# PDXDC1 – Pyridoxal dependent decarboxylase domain containing 1, Canis lupus [A0A5F4CCZ8]

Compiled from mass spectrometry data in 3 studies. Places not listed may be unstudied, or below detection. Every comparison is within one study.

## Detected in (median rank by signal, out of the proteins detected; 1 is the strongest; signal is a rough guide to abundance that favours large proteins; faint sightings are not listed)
endothelial colony-forming cells [rank 1200 of 7200 (1 study)]
mammary tumor [rank 1300 of 2000 (1 study)]

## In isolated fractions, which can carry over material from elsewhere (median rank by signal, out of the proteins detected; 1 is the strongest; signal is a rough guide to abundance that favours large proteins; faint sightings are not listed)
proximal colon, mucus [rank 460 of 3200 (1 study)]
distal colon, mucus [rank 490 of 3600 (1 study)]
cecum, mucus [rank 650 of 2700 (1 study)]
ileum, mucus [rank 790 of 3100 (1 study)]
jejunum, mucus [rank 840 of 3500 (1 study)]